## Arabidopsis thaliana BIO2 – Biotin synthase, mitochondrial [P54967]

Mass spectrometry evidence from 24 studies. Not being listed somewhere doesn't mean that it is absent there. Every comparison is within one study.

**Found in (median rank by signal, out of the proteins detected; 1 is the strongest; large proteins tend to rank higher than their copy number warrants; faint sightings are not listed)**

- cultured cells  rank 1000 of 2800 (1 study)
- whole plant  rank 1600 of 4900 (3 studies, 1600 to 4600)
- cell suspension culture  rank 1900 of 4800 (1 study)
- seedling  rank 2600 of 5400 (9 studies, middle half 2200 to 3300)
- shoot  rank 2600 of 4400 (3 studies, 2500 to 4200)
- rosette  rank 2800 of 4000 (2 studies, 1700 to 3800)
- root  rank 3700 of 6600 (5 studies, 2100 to 4600)

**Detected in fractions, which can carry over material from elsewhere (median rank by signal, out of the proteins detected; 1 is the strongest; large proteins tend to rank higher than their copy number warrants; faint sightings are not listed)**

- cell suspension culture, soluble fraction  rank 1400 of 6000 (1 study)

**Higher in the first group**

- proUBQ10::sfGFP-MfnG (OMY-producing) vs wild type, in roots of 14-day-old Arabidopsis thaliana seedlings grown on MS Gelzan plates: 1.5x (n=3)
- lon1-1 mutant vs wild type Col-0, in 8-day-old dark-grown seedlings of Arabidopsis thaliana: 1.6x (n=3)

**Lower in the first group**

- cold (5 °C, 7 days) in the dark vs 20 °C at standard light, both with dexamethasone, in leaves of hydroponically grown Arabidopsis thaliana plants carrying dexamethasone-inducible Agrobacterium ipt (DEX:IPT): 3.6x
- light-grown vs dark-grown, in Arabidopsis thaliana cell suspension cultures: 1.8x (n=4)
- carbon starvation vs control with carbon, in Arabidopsis thaliana Col-0 plants: 1.6x (n=4)
- carbon starvation vs control with carbon, in atg5 knockout, in Arabidopsis thaliana plants: 2.7x (n=4)
- nitrogen starvation vs control with nitrogen, in atg5 knockout, in Arabidopsis thaliana plants: 2.3x (n=4)
- carbon starvation vs control with carbon, in atg7 knockout, in Arabidopsis thaliana plants: 2.3x (n=4); this study has 3 more such comparisons

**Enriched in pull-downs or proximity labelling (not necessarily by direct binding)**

- mtIF3-HA pull-down vs wild-type control pull-down, in anti-HA pull-downs from mitochondria purified from Arabidopsis thaliana: 9.3x (n=2)
- mRACE pull-down of MTF-labelled mitochondria vs wild-type negative control, seedlings, in mRACE affinity purifications from seedlings of Arabidopsis thaliana: 3.1x (n=4)